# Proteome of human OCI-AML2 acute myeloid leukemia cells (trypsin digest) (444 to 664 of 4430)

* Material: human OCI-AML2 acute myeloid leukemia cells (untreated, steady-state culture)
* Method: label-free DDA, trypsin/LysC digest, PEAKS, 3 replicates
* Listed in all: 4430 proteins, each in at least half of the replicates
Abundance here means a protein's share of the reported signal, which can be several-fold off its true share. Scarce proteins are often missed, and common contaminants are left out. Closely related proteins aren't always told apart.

Tripeptidyl-peptidase 2 (TPP2): 0.041%; Ubiquitin carboxyl-terminal hydrolase 14 (USP14): 0.041%; Pinin (PNN): 0.041%; Neutral amino acid transporter B(0) (SLC1A5): 0.041%; Cytochrome b-c1 complex subunit 2, mitochondrial (UQCRC2): 0.041%; Succinate dehydrogenase [ubiquinone] flavoprotein subunit, mitochondrial (SDHA): 0.041%; SWI/SNF-related matrix-associated actin-dependent regulator of chromatin subfamily A member 5 (SMARCA5): 0.041%; Flap endonuclease 1 (FEN1): 0.041%.
MARCKS-related protein (MARCKSL1): 0.041%; Ras-related protein Rab-5C (RAB5C): 0.041%; Exportin-5 (XPO5): 0.04%; Tubulin beta-4B chain (TUBB4B): 0.04%; Large ribosomal subunit protein uL22 (RPL17): 0.04%; ATP-binding cassette sub-family F member 1 (ABCF1): 0.04%; Annexin A5 (ANXA5): 0.04%; Proteasome subunit beta type-4 (PSMB4): 0.04%.
Serine-threonine kinase receptor-associated protein (STRAP): 0.039%; Phosphoenolpyruvate carboxykinase [GTP], mitochondrial (PCK2): 0.039%; Translationally-controlled tumor protein (TPT1): 0.039%; Glycylpeptide N-tetradecanoyltransferase 1 (NMT1): 0.039%; Asparagine synthetase [glutamine-hydrolyzing] (ASNS): 0.039%; Perilipin-3 (PLIN3): 0.039%; Protein diaphanous homolog 1 (DIAPH1): 0.038%; Dihydrolipoyllysine-residue acetyltransferase component of pyruvate dehydrogenase complex, mitochondrial (DLAT): 0.038%.
Protein transport protein Sec61 subunit beta (SEC61B): 0.038%; rRNA 2'-O-methyltransferase fibrillarin (FBL): 0.038%; ATP-dependent RNA helicase DDX18 (DDX18): 0.038%; Transcription elongation regulator 1 (TCERG1): 0.038%; Interleukin enhancer-binding factor 2 (ILF2): 0.037%; Splicing factor U2AF 35 kDa subunit (U2AF1): 0.037%; Apoptosis-associated speck-like protein containing a CARD (PYCARD): 0.037%; Transforming protein RhoA (RHOA): 0.037%.
Hematopoietic lineage cell-specific protein (HCLS1): 0.037%; Lysozyme C (LYZ): 0.037%; Regulator of chromosome condensation (RCC1): 0.037%; Aspartate--tRNA ligase, mitochondrial (DARS2): 0.037%; Vacuolar protein sorting-associated protein 35 (VPS35): 0.036%; Polyadenylate-binding protein 1 (PABPC1): 0.036%; Leukocyte elastase inhibitor (SERPINB1): 0.036%; RNA-binding protein 14 (RBM14): 0.036%.
Replication protein A 70 kDa DNA-binding subunit (RPA1): 0.036%; Dolichyl-diphosphooligosaccharide--protein glycosyltransferase subunit 2 (RPN2): 0.036%; Metastasis-associated protein MTA2 (MTA2): 0.036%; Regulator of nonsense transcripts 1 (UPF1): 0.035%; Cytosol aminopeptidase (LAP3): 0.035%; Protein-tyrosine kinase 2-beta (PTK2B): 0.035%; Cytochrome c oxidase subunit 5A, mitochondrial (COX5A): 0.035%; Delta(3,5)-Delta(2,4)-dienoyl-CoA isomerase, mitochondrial (ECH1): 0.035%.
Protein FAM107B (FAM107B): 0.035%; Mitotic checkpoint protein BUB3 (BUB3): 0.035%; Mitogen-activated protein kinase 1 (MAPK1): 0.035%; PC4 and SFRS1-interacting protein (PSIP1): 0.035%; Ribonucleoside-diphosphate reductase large subunit (RRM1): 0.035%; 28S rRNA (cytosine(4447)-C(5))-methyltransferase (NOP2): 0.035%; LIM and SH3 domain protein 1 (LASP1): 0.035%; MICOS complex subunit MIC19 (CHCHD3): 0.034%.
Bromodomain adjacent to zinc finger domain protein 1A (BAZ1A): 0.034%; Chromodomain-helicase-DNA-binding protein 4 (CHD4): 0.034%; 6-phosphogluconolactonase (PGLS): 0.034%; PDZ and LIM domain protein 1 (PDLIM1): 0.034%; Nuclear pore membrane glycoprotein 210 (NUP210): 0.034%; Acyl-protein thioesterase 1 (LYPLA1): 0.034%; RNA-binding protein 39 (RBM39): 0.034%; Prefoldin subunit 2 (PFDN2): 0.034%.
Cytochrome b-c1 complex subunit 1, mitochondrial (UQCRC1): 0.034%; Translocation protein SEC63 homolog (SEC63): 0.034%; 26S proteasome regulatory subunit 6A (PSMC3): 0.034%; THO complex subunit 4 (ALYREF): 0.034%; Tyrosine-protein kinase SYK (SYK): 0.033%; mRNA turnover protein 4 homolog (MRTO4): 0.033%; 26S proteasome non-ATPase regulatory subunit 1 (PSMD1): 0.033%; PEST proteolytic signal-containing nuclear protein (PCNP): 0.033%.
Pyruvate dehydrogenase E1 component subunit beta, mitochondrial (PDHB): 0.033%; Cathepsin G (CTSG): 0.033%; dCTP pyrophosphatase 1 (DCTPP1): 0.033%; E3 ubiquitin-protein ligase HUWE1 (HUWE1): 0.033%; Coatomer subunit beta' (COPB2): 0.033%; Hydroxyacyl-coenzyme A dehydrogenase, mitochondrial (HADH): 0.033%; Exportin-1 (XPO1): 0.032%; Spermidine synthase (SRM): 0.032%.
EF-hand domain-containing protein D2 (EFHD2): 0.032%; Isocitrate dehydrogenase [NADP] cytoplasmic (IDH1): 0.032%; 26S proteasome regulatory subunit 4 (PSMC1): 0.032%; Eukaryotic translation initiation factor 3 subunit D (EIF3D): 0.032%; ATP-binding cassette sub-family B member 10, mitochondrial (ABCB10): 0.032%; ATP synthase F(1) complex subunit alpha, mitochondrial (ATP5F1A): 0.032%; Proteasome subunit beta type-2 (PSMB2): 0.032%; Heterogeneous nuclear ribonucleoprotein H3 (HNRNPH3): 0.032%.
Cytochrome c oxidase subunit 6C (COX6C): 0.032%; Sideroflexin-1 (SFXN1): 0.032%; H/ACA ribonucleoprotein complex subunit 1 (GAR1): 0.032%; Barrier-to-autointegration factor (BANF1): 0.032%; Mitochondrial proton/calcium exchanger protein (LETM1): 0.032%; CD44 antigen (CD44): 0.032%; Protein S100-A4 (S100A4): 0.032%; 26S proteasome non-ATPase regulatory subunit 13 (PSMD13): 0.031%.
Eukaryotic translation initiation factor 3 subunit E (EIF3E): 0.031%; Lymphoid-specific helicase (HELLS): 0.031%; Protein S100-P (S100P): 0.031%; FACT complex subunit SSRP1 (SSRP1): 0.031%; Large neutral amino acids transporter small subunit 1 (SLC7A5): 0.031%; Nuclear pore complex protein Nup93 (NUP93): 0.031%; Small nuclear ribonucleoprotein Sm D1 (SNRPD1): 0.031%; [F-actin]-monooxygenase MICAL1 (MICAL1): 0.031%.
E3 ubiquitin/ISG15 ligase TRIM25 (TRIM25): 0.031%; Glutathione peroxidase 1 (GPX1): 0.031%; Heterogeneous nuclear ribonucleoprotein D0 (HNRNPD): 0.031%; Guanine nucleotide-binding protein-like 3 (GNL3): 0.03%; Polyadenylate-binding protein 2 (PABPN1): 0.03%; Stomatin-like protein 2, mitochondrial (STOML2): 0.03%; Dolichyl-diphosphooligosaccharide--protein glycosyltransferase subunit STT3A (STT3A): 0.03%; Serine/arginine-rich splicing factor 9 (SRSF9): 0.03%.
Probable ATP-dependent RNA helicase DDX46 (DDX46): 0.03%; Pyruvate kinase PKM (PKM): 0.03%; Transmembrane emp24 domain-containing protein 10 (TMED10): 0.03%; Ribosome biogenesis protein WDR12 (WDR12): 0.03%; UDP-glucose:glycoprotein glucosyltransferase 1 (UGGT1): 0.03%; Na(+)/H(+) exchange regulatory cofactor NHE-RF1 (NHERF1): 0.03%; ADP-sugar pyrophosphatase (NUDT5): 0.03%; U6 snRNA-associated Sm-like protein LSm6 (LSM6): 0.03%.
Osteoclast-stimulating factor 1 (OSTF1): 0.029%; Ubiquitin-ribosomal protein eS31 fusion protein (RPS27A): 0.029%; Deoxyuridine 5'-triphosphate nucleotidohydrolase, mitochondrial (DUT): 0.029%; UV excision repair protein RAD23 homolog B (RAD23B): 0.029%; Myeloid cell nuclear differentiation antigen (MNDA): 0.029%; Kinesin-1 heavy chain (KIF5B): 0.029%; Inositol monophosphatase 1 (IMPA1): 0.029%; Lamin-B2 (LMNB2): 0.029%.
Ribosome biogenesis regulatory protein homolog (RRS1): 0.029%; Protein canopy homolog 3 (CNPY3): 0.029%; 26S proteasome non-ATPase regulatory subunit 3 (PSMD3): 0.028%; Serine/threonine-protein phosphatase PP1-alpha catalytic subunit (PPP1CA): 0.028%; ATP-dependent RNA helicase DDX3X (DDX3X): 0.028%; Adenylosuccinate lyase (ADSL): 0.028%; U1 small nuclear ribonucleoprotein A (SNRPA): 0.028%; UTP--glucose-1-phosphate uridylyltransferase (UGP2): 0.028%.
Brain acid soluble protein 1 (BASP1): 0.028%; Importin-5 (IPO5): 0.028%; Pre-mRNA-processing factor 6 (PRPF6): 0.028%; Ran GTPase-activating protein 1 (RANGAP1): 0.028%; Dipeptidyl peptidase 1 (CTSC): 0.028%; Importin-4 (IPO4): 0.027%; S-formylglutathione hydrolase (ESD): 0.027%; Pyruvate dehydrogenase E1 component subunit alpha, somatic form, mitochondrial (PDHA1): 0.027%.
Protein LYRIC (MTDH): 0.027%; Coiled-coil-helix-coiled-coil-helix domain-containing protein 2 (CHCHD2): 0.027%; Enoyl-CoA hydratase, mitochondrial (ECHS1): 0.027%; DNA-binding protein SATB1 (SATB1): 0.027%; Puromycin-sensitive aminopeptidase (NPEPPS): 0.027%; Nucleobindin-2 (NUCB2): 0.027%; Elongin-B (ELOB): 0.027%; Programmed cell death protein 4 (PDCD4): 0.027%.
RuvB-like 1 (RUVBL1): 0.027%; Transcription elongation factor A protein 1 (TCEA1): 0.027%; Splicing factor 3A subunit 3 (SF3A3): 0.027%; Protein S100-A6 (S100A6): 0.026%; Cell division cycle 5-like protein (CDC5L): 0.026%; Tubulin--tyrosine ligase-like protein 12 (TTLL12): 0.026%; N-alpha-acetyltransferase 50 (NAA50): 0.026%; Signal recognition particle subunit SRP68 (SRP68): 0.026%.
AH receptor-interacting protein (AIP): 0.026%; Alpha-endosulfine (ENSA): 0.026%; 26S proteasome non-ATPase regulatory subunit 2 (PSMD2): 0.026%; 26S proteasome regulatory subunit 6B (PSMC4): 0.026%; Galactokinase (GALK1): 0.026%; Pseudouridylate synthase 1 homolog (PUS1): 0.026%; Dedicator of cytokinesis protein 8 (DOCK8): 0.026%; TAR DNA-binding protein 43 (TARDBP): 0.026%.
NADH dehydrogenase [ubiquinone] iron-sulfur protein 3, mitochondrial (NDUFS3): 0.026%; Cleavage and polyadenylation specificity factor subunit 6 (CPSF6): 0.026%; Small nuclear ribonucleoprotein F (SNRPF): 0.026%; Succinate dehydrogenase [ubiquinone] iron-sulfur subunit, mitochondrial (SDHB): 0.026%; Procollagen galactosyltransferase 1 (COLGALT1): 0.026%; Protein RRP5 homolog (PDCD11): 0.026%; Cell division cycle and apoptosis regulator protein 1 (CCAR1): 0.026%; Sorbitol dehydrogenase (SORD): 0.026%.
Translocon-associated protein subunit alpha (SSR1): 0.026%; Thioredoxin-like protein 1 (TXNL1): 0.026%; Caprin-1 (CAPRIN1): 0.025%; Lysosome-associated membrane glycoprotein 1 (LAMP1): 0.025%; 3-ketoacyl-CoA thiolase, mitochondrial (ACAA2): 0.025%; Vesicle-associated membrane protein-associated protein A (VAPA): 0.025%; Beta-adrenergic receptor kinase 1 (GRK2): 0.025%; N-alpha-acetyltransferase 15, NatA auxiliary subunit (NAA15): 0.025%.
NADH-ubiquinone oxidoreductase 75 kDa subunit, mitochondrial (NDUFS1): 0.025%; Hypoxanthine-guanine phosphoribosyltransferase (HPRT1): 0.025%; Histidine--tRNA ligase, cytoplasmic (HARS1): 0.025%; Prosaposin (PSAP): 0.025%; DAZ-associated protein 1 (DAZAP1): 0.025%; Xaa-Arg dipeptidase (PM20D2): 0.025%; ATP synthase F(0) complex subunit e, mitochondrial (ATP5ME): 0.025%; Importin subunit alpha-1 (KPNA2): 0.025%.
Glutathione S-transferase kappa 1 (GSTK1): 0.025%; Cathepsin D (CTSD): 0.025%; Acetyl-CoA acetyltransferase, cytosolic (ACAT2): 0.025%; Histone H1.4 (H1-4): 0.025%; Phenylalanine--tRNA ligase alpha subunit (FARSA): 0.025%; Mesencephalic astrocyte-derived neurotrophic factor (MANF): 0.024%; Neuroblast differentiation-associated protein AHNAK (AHNAK): 0.024%; Cysteine and glycine-rich protein 1 (CSRP1): 0.024%.
Core histone macro-H2A.1 (MACROH2A1): 0.024%; Actin-related protein 2 (ACTR2): 0.024%; Adipocyte plasma membrane-associated protein (APMAP): 0.024%; Serine/threonine-protein phosphatase PGAM5, mitochondrial (PGAM5): 0.024%; Ubiquitin-like-conjugating enzyme ATG3 (ATG3): 0.024%; Exosome complex component 10 (EXOSC10): 0.024%; Nuclear transport factor 2 (NUTF2): 0.024%; Glutaredoxin-3 (GLRX3): 0.024%.
Exosome RNA helicase MTR4 (MTREX): 0.024%; Alcohol dehydrogenase class-3 (ADH5): 0.024%; E3 ubiquitin-protein ligase UHRF1 (UHRF1): 0.024%; Alpha-1-acid glycoprotein 1 (ORM1): 0.024%; Importin-7 (IPO7): 0.024%; Guanine nucleotide-binding protein G(I)/G(S)/G(O) subunit gamma-5 (GNG5): 0.024%; Peroxiredoxin-4 (PRDX4): 0.023%; Eukaryotic translation initiation factor 2 subunit 3 (EIF2S3): 0.023%.
High mobility group protein B1 (HMGB1): 0.023%; Histone H1.2 (H1-2): 0.023%; L-aminoadipate-semialdehyde dehydrogenase-phosphopantetheinyl transferase (AASDHPPT): 0.023%; Elongation factor 1-delta (EEF1D): 0.023%; Vesicle-fusing ATPase (NSF): 0.023%.